## Mus musculus Zfp640 KRAB zinc finger protein 6D [F8VQA3]

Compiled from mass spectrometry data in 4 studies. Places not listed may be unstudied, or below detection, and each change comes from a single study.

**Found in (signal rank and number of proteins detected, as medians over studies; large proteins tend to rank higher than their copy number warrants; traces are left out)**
  embryonic stem cells; #3200 of 5900 (2 studies, 1900 to 4500)

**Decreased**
  72 h of epiblast-like cell induction vs untreated — mouse embryonic stem cells (E14TG2a) differentiated towards epiblast-like cells — 3.1-fold (n=4)
  serum/LIF steady state vs 2iL ground state — mouse E14Tg2a embryonic stem cells — 3.1-fold (n=3)
  epiblast-like stem cells (72 h) vs 2iL ground state — mouse E14Tg2a embryonic stem cells — 2.3-fold (n=3)
  2iL to serum/LIF for 7 days vs 2iL — mouse E14Tg2a embryonic stem cells — 3.1-fold (n=3)
  96 h vs 0 h — mouse embryonic stem cell-derived gastruloids — quantified only in 0 h (n=3)
  120 h vs 0 h — mouse embryonic stem cell-derived gastruloids — quantified only in 0 h (n=3)

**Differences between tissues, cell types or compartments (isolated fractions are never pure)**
  BFP-positive vs reporter-negative cells — FACS-sorted cells from mouse embryonic stem cell-derived gastruloids — 7.9-fold higher (n=3)